== 7-methylguanosine phosphate-specific 5'-nucleotidase (Nt5c3b), Mus musculus [Q3UFY7] ==

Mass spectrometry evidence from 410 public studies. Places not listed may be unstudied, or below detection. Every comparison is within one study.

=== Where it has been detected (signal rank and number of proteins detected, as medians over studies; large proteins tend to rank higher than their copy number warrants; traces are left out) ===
Hepa 1-6 cells [no. 960 of 7800 (1 study)]
CD4+ T cells [no. 1300 of 7100 (7 studies, 850 to 2300)]
Pfa1 cells [no. 970 of 4100 (1 study)]
posterior presomitic mesoderm [no. 1600 of 7400 (1 study)]
pancreatic cancer cells [no. 1600 of 7100 (1 study)]
neuroblastoma tumor [no. 1800 of 8200 (2 studies, 1500 to 2000)]
spleen T cells [no. 1200 of 3300 (1 study)]
embryonic cerebral cortex [no. 1600 of 6200 (2 studies, 1500 to 1700)]
LM3 cells [no. 1500 of 5800 (1 study)]
ovary [no. 1700 of 6900 (2 studies, 1500 to 1800)]
CD8+ T cells [no. 1700 of 6500 (15 studies, middle half 1400 to 1900)]
cytotoxic T cells [no. 1800 of 6600 (5 studies, 1400 to 2000)]
jejunum [no. 1600 of 5400 (3 studies, 1100 to 5000)]
CLU177 cells [no. 1400 of 4100 (1 study)]
CGR8 cells [no. 1700 of 6000 (1 study)]
Ba/F3 cells [no. 1600 of 4900 (3 studies, 1500 to 1900)]
GT1-7 cells [no. 1400 of 3700 (1 study)]
lymph node T cells [no. 1900 of 7000 (1 study)]
lung tumor [no. 1600 of 5000 (2 studies, 1600 to 1700)]
B16 cells [no. 1700 of 5600 (1 study)]
pancreatic epithelial cells [no. 1700 of 5400 (1 study)]
γδT17 cells [no. 1800 of 6100 (1 study)]
pancreas [no. 2000 of 7400 (2 studies, 1200 to 2800)]
activated splenocytes [no. 1700 of 5000 (1 study)]
neocortex [no. 1700 of 5100 (1 study)]
iKras PDAC cells [no. 1700 of 5100 (1 study)]
hippocampal neurons [no. 2000 of 7300 (2 studies, 530 to 3600)]
thymus [no. 2100 of 7800 (3 studies, 720 to 2800)]
thoracic aorta [no. 2200 of 7900 (1 study)]
LLC cells [no. 1800 of 5500 (1 study)]
natural killer cells [no. 1600 of 4600 (2 studies, 1300 to 2000)]
activated B cells [no. 2200 of 7800 (2 studies, 1800 to 2500)]
retinal progenitor cells [no. 1700 of 4700 (1 study)]
T cells [no. 1900 of 6100 (3 studies, 1600 to 2100)]
T-cell blasts [no. 1600 of 4100 (1 study)]
midbrain [no. 1800 of 5100 (1 study)]
cardiac outflow tract [no. 2000 of 6200 (1 study)]
blood progenitor cells [no. 2300 of 8300 (1 study)]
anterior presomitic mesoderm [no. 2200 of 7500 (1 study)]
immortalized macrophages [no. 1800 of 4900 (1 study)]
somites [no. 2200 of 7500 (1 study)]
Paneth cells (Mus musculus with Salmonella enterica) [no. 1700 of 4600 (1 study)]
paw skin [no. 2200 of 6900 (2 studies, 1800 to 2500)]
sperm [no. 1800 of 4600 (2 studies, 710 to 2800)]
Th2 cells [no. 2200 of 7200 (2 studies, 1800 to 2600)]
Paneth cells [no. 1800 of 4600 (1 study)]
left atrium [no. 1900 of 5500 (1 study)]
neural progenitor cells [no. 1800 of 4600 (2 studies, 1500 to 2200)]
mast cells [no. 2200 of 6600 (1 study)]
testis [no. 2000 of 5500 (8 studies, middle half 1700 to 2300)]
naive CD4+ T cells [no. 1700 of 3800 (3 studies, 1400 to 1700)]
embryo [no. 2000 of 5400 (2 studies, 1400 to 2600)]
tail tendon [no. 1300 of 2300 (1 study)]
heart left ventricle [no. 1900 of 4600 (4 studies, 1300 to 3300)]
B16-F10 cells [no. 2400 of 7400 (1 study)]
naive CD8+ T cells [no. 1900 of 4700 (2 studies, 1900 to 2000)]
gastruloids [no. 2000 of 5000 (1 study)]
spermatogonia [no. 2400 of 7300 (1 study)]
pancreatic islets [no. 2400 of 7200 (4 studies, 900 to 4300)]
C2C12 myoblasts [no. 1200 of 1700 (1 study)]
Neuro-2a cells [no. 2400 of 6900 (3 studies, 1400 to 3800)]
gastric epithelial cells [no. 1900 of 4400 (1 study)]
lens fiber cells [no. 1400 of 2300 (1 study)]
IMG microglial cells [no. 2600 of 7700 (2 studies, 2500 to 2600)]
embryo head [no. 2500 of 7400 (1 study)]
B cells [no. 2400 of 6800 (2 studies, 2200 to 2600)]
NIH-3T3 cells [no. 2000 of 4600 (6 studies, 1700 to 2400)]
blood basophils [no. 1800 of 3700 (1 study)]
small cell lung cancer cells [no. 2200 of 5700 (1 study)]
neural stem cells [no. 1900 of 4000 (3 studies, 1300 to 2200)]
embryonic fibroblasts [no. 2300 of 5900 (22 studies, middle half 2000 to 3000)]
skeletal muscle [no. 2100 of 5100 (4 studies, 2000 to 2600)]
left ventricle [no. 2100 of 4900 (4 studies, 1500 to 2600)]
right atrium [no. 2200 of 5500 (1 study)]
late 2-cell embryo [no. 2200 of 5200 (2 studies, 1500 to 2900)]
primary neurons [no. 2900 of 9200 (1 study)]
kidney [no. 2600 of 7100 (8 studies, middle half 2400 to 3300)]
hematopoietic progenitor cells [no. 2500 of 6600 (1 study)]
stomach [no. 2700 of 8000 (2 studies, 2300 to 3100)]
reprogrammed hepatocytes [no. 1900 of 3800 (1 study)]
muscle-tendon junction [no. 1800 of 3400 (1 study)]
mammary tumor cells [no. 1600 of 2700 (1 study)]
right ventricle [no. 2200 of 5000 (2 studies, 2000 to 2500)]
immortalized bone marrow-derived macrophages [no. 2300 of 5100 (3 studies, 1300 to 3000)]
bone marrow pro/pre-B cells [no. 2100 of 4200 (1 study)]
forearm bone [no. 2600 of 6400 (1 study)]
ML-1 cells [no. 2700 of 7000 (1 study)]
pericytes [no. 2300 of 5000 (1 study)]
AML12 cells [no. 2500 of 5800 (2 studies)]
C2C12 cells [no. 2500 of 6100 (2 studies, 1700 to 3400)]
lung fibroblasts [no. 2700 of 7100 (1 study)]
head [no. 2500 of 5800 (1 study)]
marginal zone B cells [no. 2300 of 4900 (1 study)]
splenic marginal zone B cells [no. 2300 of 4900 (1 study)]
round spermatids [no. 2500 of 6100 (2 studies, 2500 to 2600)]
colon [no. 3000 of 8200 (4 studies, 2200 to 3200)]
soleus muscle [no. 2300 of 4800 (5 studies, 1400 to 3100)]
activated CD4+ T cells [no. 2200 of 4600 (2 studies, 1900 to 2600)]
pelvis [no. 2600 of 6100 (1 study)]
bEnd.3 cells [no. 2400 of 5300 (2 studies)]
Hoxb8 progenitor cells [no. 2300 of 4800 (1 study)]
aorta [no. 2200 of 4400 (3 studies, 1300 to 2500)]
MIN6 cells [no. 2500 of 5600 (2 studies, 2000 to 3100)]
heart [no. 2300 of 4700 (19 studies, middle half 2000 to 2700)]
femur [no. 2700 of 6200 (1 study)]
cortex [no. 2800 of 6700 (1 study)]
thalamus [no. 3200 of 8800 (1 study)]
sciatic nerve [no. 2800 of 6700 (4 studies, 1800 to 3700)]
NSC-34 cells [no. 2700 of 6300 (1 study)]
corpus callosum [no. 2500 of 5100 (2 studies, 2100 to 2900)]
NCU10K cells [no. 2100 of 3600 (1 study)]
C2C12 myotubes [no. 2100 of 3800 (3 studies, 1200 to 4500)]
granulosa cells [no. 2000 of 3200 (1 study)]
late 1-cell embryo [no. 2500 of 5200 (2 studies, 1900 to 3100)]
reticulocytes [no. 1800 of 2700 (1 study)]
cortical neurons (Mus musculus with West Nile virus) [no. 2500 of 4800 (1 study)]
N9 microglia [no. 2800 of 6300 (1 study)]
cerebellum [no. 2800 of 6000 (5 studies, 2000 to 4200)]
calvarial osteoblasts [no. 2500 of 4800 (1 study)]
spleen [no. 3200 of 7800 (8 studies, middle half 2500 to 3500)]
primary myoblasts [no. 2800 of 6000 (1 study)]
Pfa1 embryonic fibroblasts [no. 1900 of 2800 (1 study)]
alveolar type 2 cells [no. 2200 of 3700 (1 study)]
muscle stem cells [no. 2800 of 5900 (2 studies, 2100 to 3400)]
nucleus accumbens [no. 2700 of 5400 (1 study)]
dorsal root ganglion [no. 3400 of 8800 (2 studies, 3300 to 3500)]
prefrontal cortex [no. 2700 of 5600 (2 studies, 2500 to 3000)]
morula [no. 2400 of 4300 (2 studies, 2100 to 2700)]
forepaw [no. 2200 of 3500 (1 study)]
bone marrow-derived macrophages [no. 3000 of 6300 (5 studies, 2600 to 4200)]
cortical astrocytes [no. 3000 of 6500 (1 study)]
MutuDC cells [no. 3000 of 6400 (1 study)]
blastocyst [no. 2700 of 5200 (2 studies, 2700 to 2800)]
hypothalamus [no. 3000 of 6300 (5 studies, 1400 to 3700)]
skin fibroblasts [no. 2800 of 5400 (1 study)]
induced regulatory T cells [no. 2400 of 3800 (1 study)]
fibroblasts [no. 3100 of 6400 (2 studies, 2600 to 3500)]
pancreatic cancer organoids [no. 2800 of 5100 (1 study)]
cortical neurons [no. 2900 of 5500 (7 studies, 2100 to 3900)]
brain [no. 3000 of 6000 (23 studies, middle half 2600 to 3700)]
cerebral cortex [no. 3100 of 6500 (10 studies, middle half 2600 to 3700)]
spermatocytes [no. 3200 of 7000 (1 study)]
mini-oocytes [no. 3000 of 6000 (1 study)]
tenocytes [no. 3100 of 6200 (1 study)]
hippocampus [no. 3200 of 6600 (11 studies, middle half 2900 to 3600)]
cortico-hippocampal neurons [no. 2400 of 3800 (1 study)]
retina [no. 3100 of 6100 (5 studies, 2800 to 3800)]
mIMCD-3 cells [no. 2800 of 5100 (2 studies, 2700 to 2900)]
astrocytes [no. 3200 of 6800 (2 studies, 2600 to 3900)]
preCFU-E bone marrow progenitors [no. 2600 of 4400 (1 study)]
forebrain [no. 3500 of 7600 (1 study)]
embryonic stem cells [no. 2900 of 5300 (20 studies, middle half 2400 to 3200)]
preMegE bone marrow progenitors [no. 2600 of 4200 (1 study)]
colon (Mus musculus with Citrobacter rodentium) [no. 2800 of 4700 (1 study)]
small intestine [no. 3400 of 6900 (1 study)]
AML cells [no. 3000 of 5600 (1 study)]
lung [no. 3300 of 6500 (10 studies, middle half 2400 to 3800)]
neural retina [no. 3200 of 6200 (2 studies, 3000 to 3500)]
splenic red pulp macrophages [no. 3300 of 6400 (1 study)]
epididymal white adipose tissue [no. 3300 of 6200 (3 studies, 1600 to 3500)]
intestine [no. 3700 of 7800 (2 studies, 2600 to 4800)]
preosteoclasts [no. 3100 of 5600 (1 study)]
lung adenocarcinoma cells [no. 3100 of 5500 (1 study)]
quadriceps muscle [no. 2900 of 4700 (2 studies, 2200 to 3600)]
cultured microglia [no. 3500 of 7000 (1 study)]
sublingual gland [no. 2600 of 3900 (1 study)]
dentate gyrus [no. 2900 of 4700 (1 study)]
brain endothelial cells [no. 3200 of 5500 (3 studies, 2100 to 3300)]
nucleus pulposus [no. 2800 of 4300 (1 study)]
spleen B cells [no. 3300 of 5900 (2 studies, 2600 to 4000)]
fetal liver HSPCs [no. 2600 of 3800 (1 study)]
BMA3.1A7 cells [no. 3200 of 5500 (1 study)]
E0771 cells [no. 3300 of 6000 (1 study)]
submandibular gland [no. 2700 of 3900 (1 study)]
cancer-associated fibroblasts [no. 3200 of 5500 (1 study)]
cultured hippocampal neurons [no. 2900 of 4400 (1 study)]
gastrocnemius muscle [no. 3100 of 4700 (2 studies, 2800 to 3300)]
glomeruli [no. 4400 of 9700 (1 study)]
kidney glomerulus [no. 4200 of 8800 (1 study)]
subcutaneous white adipose tissue [no. 3700 of 6900 (2 studies, 3600 to 3900)]
microglia [no. 3900 of 7000 (5 studies, 840 to 4500)]
bone marrow inflammatory monocytes [no. 3800 of 6700 (1 study)]
striatum [no. 3400 of 5400 (6 studies, 1900 to 4200)]
J774A.1 cells [no. 3600 of 5900 (1 study)]
distal colon [no. 3600 of 6000 (1 study)]
spinal cord neural stem cells [no. 3500 of 5400 (1 study)]
pluripotent stem cells [no. 4000 of 7000 (1 study)]
spinal cord stem cell cultures [no. 3300 of 4900 (1 study)]
BV-2 cells [no. 3800 of 6200 (3 studies, 2500 to 4200)]
hepatoma cells [no. 4400 of 8600 (1 study)]
brown adipose tissue [no. 3800 of 6000 (4 studies, 190 to 5200)]
olfactory bulb [no. 3500 of 5200 (2 studies, 2400 to 4600)]
peritoneal macrophages [no. 4000 of 6800 (1 study)]
liver sinusoidal endothelial cells [no. 4000 of 6500 (1 study)]
gonadal white adipocytes [no. 4300 of 7600 (1 study)]
liver [no. 4100 of 6800 (13 studies, middle half 2900 to 4500)]
podocytes [no. 4400 of 7400 (1 study)]
proximal colon [no. 4000 of 5900 (1 study)]
RAW264.7 cells [no. 4000 of 6200 (1 study)]
spinal cord macrophages [no. 4700 of 8400 (1 study)]
ileum [no. 4100 of 6100 (1 study)]
large intestine [no. 4500 of 7300 (1 study)]
glomerulus [no. 4200 of 6300 (1 study)]
blood myeloid cells [no. 4100 of 6000 (1 study)]
colon epithelial cells [no. 4800 of 7700 (1 study)]
subcutaneous adipose tissue [no. 5200 of 8700 (1 study)]
intestinal epithelial cells [no. 4800 of 7300 (1 study)]
visceral adipose tissue [no. 5300 of 8700 (1 study)]

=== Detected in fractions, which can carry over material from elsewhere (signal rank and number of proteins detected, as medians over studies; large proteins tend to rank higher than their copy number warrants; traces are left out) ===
brain endothelial cells, extracellular vesicles [no. 700 of 4900 (1 study)]
C2C12 cells, cytoplasm [no. 1300 of 6900 (1 study)]
bone marrow, cytoplasm [no. 2300 of 8000 (1 study)]

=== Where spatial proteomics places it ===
cytoplasm [liver]

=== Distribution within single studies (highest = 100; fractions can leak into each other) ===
thymus 100, spleen 32
BV-2 cells 100, cultured microglia 38, microglia 28
brain 100, liver 54, kidney 51
heart 100, large intestine 33, small intestine 27, lung 27, down to gonadal adipose tissue 16
paw skin 100, dorsal spinal cord 79, dorsal root ganglion 48, sciatic nerve 33
fractions of neural stem cells: cytosol 100, whole 47, nucleus 6

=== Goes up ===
trametinib plus nintedanib (3 days) vs untreated, in secreted proteins in concentrated culture supernatant of mouse 9091 pancreatic cancer cells: 2.2× (n=3)
Pam3CSK4 (100 ng/mL, 6 h) vs untreated, in immortalized bone-marrow-derived macrophages from mice: 1.8× (n=3)
ethanol vs untreated, in wild-type cells, in mouse kidney medullary (KM) cells: 2.3× (n=3)
liver-specific Lonp1 knockout vs wild type, in liver of mice: 2.3× (n=3)
hepatocyte-specific Atg7 knockout vs control, in cytoplasmic fraction of livers from 3-month-old C57BL/6 mice: 5.3×
IL-4 and IL-33 vs untreated, in cultured primary mouse mast cells: 1.6× (n=4)
IgE, IL-4 and IL-33 vs untreated, in cultured primary mouse mast cells: 1.5× (n=4)
p300/CBP double knockout (day 5) vs wild type, in tibialis anterior skeletal muscle of adult mice: 1.3× (n=3)

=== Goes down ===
activated vs naive, in primary B cells from mouse lymph nodes: 1.5× (n=3)
4 weeks vs 1 week of age, in brain of C57BL/6J mice: 1.7× (n=9)
CD3/CD28 activation for 24 h vs non-stimulated, empty vector, in primary CD4+ T cells from mice transduced with an empty vector: 1.7× (n=4)
CD3/CD28 activation for 48 h vs non-stimulated, empty vector, in primary CD4+ T cells from mice transduced with an empty vector: 1.8× (n=4)
wild-type C. rodentium-attached cells (6 dpi) vs uninfected, in EpCAM+ colonic epithelial cells sorted from distal colon of C57BL/6 mice: 1.4× (n=3)
ZNG1 mutant vs wild type, both with Beng50, in cultured mouse cells with mutant ZNG1 vs cultured mouse cells with wild-type ZNG1: 1.8× (n=4)
CYLD-deficient vs wild-type, day 3 of reprogramming, in mouse embryonic fibroblasts and early iPSC colonies during reprogramming with Yamanaka factors: 1.6× (n=3)
CYLD-deficient vs wild-type, day 4 of reprogramming, in mouse embryonic fibroblasts and early iPSC colonies during reprogramming with Yamanaka factors: 1.6× (n=3)
48 h of epiblast-like cell induction vs untreated, in mouse embryonic stem cells (E14TG2a) differentiated towards epiblast-like cells: 2× (n=4)
72 h of epiblast-like cell induction vs untreated, in mouse embryonic stem cells (E14TG2a) differentiated towards epiblast-like cells: 1.9× (n=4)
48 h vs 0 h, in mouse embryonic stem cell-derived gastruloids: 1.8× (n=3)
72 h vs 0 h, in mouse embryonic stem cell-derived gastruloids: 2.1× (n=3)
day 4 neutrophils vs day 0 progenitors, control cells, in neutrophils differentiated from mouse Hoxb8 cells for 4 days vs mouse Hoxb8 cell-derived progenitors, before differentiation: 1.6× (n=3)
wild-type Citrobacter rodentium infection vs uninfected, in intestinal epithelial cells isolated from the colon of mice: 1.8× (n=2)
4 weeks vs 1 week of age, in kidney of C57BL/6J mice: 2.3× (n=10)
osmotic stress (sucrose 450 mosm/L, 24 h) vs control medium, both Bpgm knockdown, in mouse embryonic fibroblast (MEF) cells: 2× (n=5)
valinomycin vs vehicle, in mouse NIH-3T3 fibroblasts: quantified only in DMSO control (n=3)

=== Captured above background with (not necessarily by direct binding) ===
10 µM sterculic acid vs vehicle, no LPS, in streptavidin pull-downs of biotin-tetrazine clicked proteins from mouse DC2.4 dendritic cells: 2.2× (n=3)
10 µM sterculic acid vs vehicle, both after 100 ng/mL LPS for 24 h, in streptavidin pull-downs of biotin-tetrazine clicked proteins from mouse DC2.4 dendritic cells: 2.3× (n=3)
TMEM192-3xHA anti-HA LysoIP vs untagged background, cells expressing human APOE3, in anti-HA lysosome immunoprecipitates from mouse Neuro-2a neuroblastoma cells: 430× (n=3)

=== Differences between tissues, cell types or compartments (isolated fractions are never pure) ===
brain capillary fraction vs whole brain lysate, in Mus musculus: 3× higher (n=4)
dorsal spinal cord vs dorsal root ganglia, in Mus musculus: 1.7× higher (n=6)
kidney vs brain, in Mus musculus: 2× lower (n=2)
kidney vs liver, ZT4, in Mus musculus nuclear extract: 5.2× higher (n=3)
kidney vs liver, ZT7, in Mus musculus nuclear extract: 2.9× higher (n=3)
kidney vs liver, ZT10, in Mus musculus nuclear extract: 2.6× higher (n=3)
liver vs brain, in Mus musculus: 1.9× lower (n=2)
lung vs liver, ZT7, in Mus musculus nuclear extract: 4.9× higher (n=3)
lung vs liver, ZT10, in Mus musculus nuclear extract: 2.5× higher (n=3)
nucleus vs whole cell input, in mouse neural stem cells: 7.2× lower (n=4)
nucleus vs cytosol, in mouse neural stem cells: 16× lower (n=4)
TIS vs parental cell lysate, in Mus musculus T-cell blasts: 2.2× higher (n=3)
exosomes vs parental cell lysate, in Mus musculus T-cell blasts: 2.1× lower (n=3)
thymus vs spleen, in Mus musculus: 2.7× higher (n=3)